# Mus musculus Hrc Histidine rich calcium binding protein

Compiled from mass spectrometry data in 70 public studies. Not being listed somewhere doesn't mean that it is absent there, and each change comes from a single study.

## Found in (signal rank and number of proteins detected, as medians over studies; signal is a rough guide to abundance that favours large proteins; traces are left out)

- plantaris muscle | rank 22 of 300 (1 study)
- rectus femoris muscle | rank 130 of 2700 (1 study)
- left atrium | rank 230 of 5500 (1 study)
- right ventricle | rank 220 of 4900 (3 studies, 180 to 270)
- right atrium | rank 240 of 5500 (1 study)
- heart infarct border zone | rank 220 of 2900 (1 study)
- soleus muscle | rank 300 of 5000 (3 studies, 240 to 560)
- left ventricle | rank 250 of 3400 (4 studies, 180 to 290)
- heart | rank 350 of 3400 (25 studies, middle half 220 to 600)
- cardiomyocytes | rank 350 of 3200 (2 studies, 300 to 390)
- muscle | rank 360 of 2200 (2 studies, 210 to 520)
- gastrocnemius muscle | rank 540 of 4700 (2 studies, 210 to 880)
- triceps brachii muscle | rank 350 of 2000 (1 study)
- skeletal muscle fibers | rank 340 of 1700 (2 studies, 210 to 480)
- tibialis anterior muscle | rank 450 of 2000 (3 studies, 440 to 560)
- quadriceps muscle | rank 780 of 3100 (3 studies, 180 to 1100)
- skeletal muscle | rank 970 of 2800 (11 studies, middle half 500 to 1100)
- primary myoblasts | rank 1800 of 4100 (1 study)
- back skin | rank 2000 of 3600 (1 study)
- thoracic aorta | rank 3400 of 7900 (1 study)
- lung | rank 5200 of 8000 (2 studies, 4300 to 6100)
- bone marrow | rank 5100 of 7600 (2 studies, 4200 to 6000)

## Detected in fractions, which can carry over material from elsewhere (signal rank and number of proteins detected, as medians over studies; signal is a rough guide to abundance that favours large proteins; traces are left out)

- heart, integral membranes | rank 110 of 1100 (1 study)
- heart left ventricle, soluble fraction | rank 220 of 3800 (1 study)
- heart, membranes | rank 240 of 2700 (1 study)
- skeletal muscle, soluble fraction | rank 500 of 3100 (1 study)
- heart, mitochondria | rank 440 of 2100 (2 studies, 210 to 670)
- primary myoblasts, cytoplasm | rank 590 of 3800 (1 study)

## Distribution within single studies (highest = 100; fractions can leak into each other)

- right ventricle 100, left ventricle 87, left atrium 51, right atrium 48
- heart 100, skeletal muscle 20, brain 6, spleen 3, down to large intestine 2

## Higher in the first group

- gastrocnemius muscle of adult male mice | muscle-specific Taz knockout vs wild type, both on high-fat control diet | 1.6-fold (n=5)
- gastrocnemius muscle of adult male mice | muscle-specific Taz knockout vs wild type, both on high-fat diet with fish oil | 1.7-fold (n=4)
- primary myoblasts isolated from mouse gastrocnemius muscle and expanded in culture | ERK inhibitor (24 h) vs DMSO | 21-fold (n=3)

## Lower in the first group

- conditioned serum-free medium of differentiated C2C12 myotubes | insulin (10 nM, 6 h) vs untreated | 1.5-fold (n=5)
- ultrapure mitochondria isolated from hearts of 17-week-old mice | Ssbp1 knockout vs control | 4.6-fold (n=5)
- heart tissue of mice | heterozygous Chchd10 mutant knock-in vs wild type | 2.5-fold (n=4)
- Percoll-purified mitochondria from hearts of mice | Polrmt knockout vs control | 2.1-fold (n=9)
- heart tissue of mice | Barth syndrome model vs wild type, both given solvent | 5.1-fold (n=3)
- hearts of mice | AAV wild-type Rbm20 vs PBS, in wild-type mice | 1.4-fold (n=4)
- left ventricular cardiac tissue of six-month-old mice | desmin knock-out vs wild type | 2.6-fold (n=5)
- NP-40 soluble fraction of left ventricles of 14-17 week old mice | Rbm20 P635L knock-in vs wild type | 1.4-fold (n=6)
- NP-40 soluble fraction of left ventricles of 14-17 week old mice | Rbm20 R636Q knock-in vs wild type | 1.7-fold (n=6)
- superior mesenteric artery of 14-week-old mice | smooth muscle-specific LRP1 knockout vs wild type | quantified only in wild type (n=4)

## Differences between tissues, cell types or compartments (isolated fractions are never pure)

- Mus musculus | cranial vs spinal motor neurons, both untreated at 0 h | 2.2-fold lower (n=2)
- heart tissue of mice | left atrium vs left ventricle | 1.7-fold lower (n=3)
- heart tissue of mice | right atrium vs right ventricle | 2.1-fold lower (n=3)